== Cupriavidus metallidurans Rmet_0077, Ferritin-like domain-containing protein ==

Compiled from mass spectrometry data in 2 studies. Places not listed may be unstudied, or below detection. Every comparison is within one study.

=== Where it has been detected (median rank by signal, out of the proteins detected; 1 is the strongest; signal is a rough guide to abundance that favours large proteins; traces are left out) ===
• cultured cells; rank 780 of 2100 (2 studies, 440 to 1100)

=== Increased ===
• copper (5 days) vs untreated, in Cupriavidus metallidurans CH34 cells in mineral water: 3.3-fold (n=3)
• copper ions (2 days) vs untreated, in Cupriavidus metallidurans CH34 cells in mineral water: 12-fold (n=3)
• copper ions (3 days) vs untreated, in Cupriavidus metallidurans CH34 cells in mineral water: 9.6-fold (n=3)
• copper ions (4 days) vs untreated, in Cupriavidus metallidurans CH34 cells in mineral water: quantified only in Cu 4 d (n=3)